Title: VIT_12s0057g01470 (Ras-related protein RABB1c) in Vitis vinifera

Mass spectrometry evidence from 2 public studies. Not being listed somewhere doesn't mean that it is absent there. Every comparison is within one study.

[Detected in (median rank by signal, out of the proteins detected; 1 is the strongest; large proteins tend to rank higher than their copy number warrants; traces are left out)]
- leaf petiole; no. 690 of 3900 (1 study)
- leaf petiole (Vitis vinifera with Grapevine red blotch virus); no. 820 of 4000 (1 study)
- berry mesocarp; no. 610 of 1400 (1 study)
- young leaf; no. 840 of 2400 (1 study)
- leaf (Vitis vinifera with Grapevine red blotch virus); no. 1000 of 3000 (1 study)
- young leaf (Vitis vinifera with Grapevine red blotch virus); no. 920 of 2400 (1 study)
- leaf; no. 1100 of 2900 (1 study)

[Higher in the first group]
- berry mesocarp of Niagara Rosada grapevine | veraison vs pre-veraison | 2.1-fold (n=3)
- berry mesocarp of Niagara Rosada grapevine | post-veraison vs pre-veraison | 2.8-fold (n=3)